== SLIRP, SRA stem-loop interacting RNA binding protein in Gallus gallus ==

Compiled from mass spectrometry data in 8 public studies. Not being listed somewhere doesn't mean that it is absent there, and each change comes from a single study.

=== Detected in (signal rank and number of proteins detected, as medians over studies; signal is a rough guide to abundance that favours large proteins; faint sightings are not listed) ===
- midbrain — #640 of 5800 (1 study)
- DT40 cells — #810 of 5100 (2 studies)
- brain — #1300 of 6300 (1 study)
- liver — #1300 of 5300 (1 study)
- chondrogenic micromass culture — #1500 of 5900 (1 study)
- bursa of Fabricius (Gallus gallus with Reticuloendotheliosis virus) — #2400 of 5600 (1 study)

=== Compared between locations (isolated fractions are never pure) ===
- Gallus gallus embryo cells; migrasomes (trypsin) vs cell body: 2.1x higher (n=2)